== MTA2 Uncharacterized protein, Gallus gallus ==

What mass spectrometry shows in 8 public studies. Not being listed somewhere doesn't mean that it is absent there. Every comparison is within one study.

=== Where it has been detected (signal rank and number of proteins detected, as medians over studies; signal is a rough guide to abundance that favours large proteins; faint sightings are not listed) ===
- chondrogenic micromass culture — no. 730 of 5900 (1 study)
- midbrain — no. 830 of 5800 (1 study)
- DT40 cells — no. 910 of 4100 (1 study)
- brain — no. 1300 of 6300 (1 study)
- bursa of Fabricius (Gallus gallus with Reticuloendotheliosis virus) — no. 1400 of 5600 (1 study)
- liver — no. 2200 of 5300 (1 study)
- embryonic fibroblasts — no. 1500 of 2300 (1 study)

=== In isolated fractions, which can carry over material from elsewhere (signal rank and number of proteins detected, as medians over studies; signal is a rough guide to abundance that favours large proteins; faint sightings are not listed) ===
- DT40 cells, chromatin — no. 300 of 4200 (1 study)

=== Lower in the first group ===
- day 15 vs day 1 of chondrogenic culture, in chondrogenic micromass cultures from chicken embryonic limb bud chondroprogenitor cells: 3.3-fold (n=3)
- day 6 vs day 1 of chondrogenic culture, in chondrogenic micromass cultures from chicken embryonic limb bud chondroprogenitor cells: 2-fold (n=3)

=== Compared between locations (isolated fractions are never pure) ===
- migrasomes (collagen) vs cell body, in Gallus gallus embryo cells: 1.8-fold lower (n=3)
- migrasomes (trypsin) vs cell body, in Gallus gallus embryo cells: 1.6-fold lower (n=2)